# Felis catus JCHAIN, Joining chain of multimeric IgA and IgM

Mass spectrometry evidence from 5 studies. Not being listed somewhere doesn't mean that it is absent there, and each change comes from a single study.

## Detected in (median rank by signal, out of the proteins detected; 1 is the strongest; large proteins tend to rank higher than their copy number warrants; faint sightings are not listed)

  connective tissue | #51 of 1800 (1 study)
  blood serum | #130 of 1600 (1 study)
  urine | #59 of 200 (1 study)
  skeletal muscle | #500 of 2100 (1 study)
  oocytes | #860 of 3200 (1 study)

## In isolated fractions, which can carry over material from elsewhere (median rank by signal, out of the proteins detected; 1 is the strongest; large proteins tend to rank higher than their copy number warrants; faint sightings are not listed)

  blood plasma, extracellular vesicles | #12 of 120 (1 study)